SM 42:4;O3

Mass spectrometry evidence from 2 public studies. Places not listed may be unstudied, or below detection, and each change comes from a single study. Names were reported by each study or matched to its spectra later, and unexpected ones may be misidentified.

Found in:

- MIA PaCa-2 cells (Homo sapiens): 1 study
- bone marrow-derived macrophages (Mus musculus): 1 study

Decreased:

- LPS plus IFNγ vs untreated, in bone marrow-derived macrophages from mice: 1.9-fold (n=4)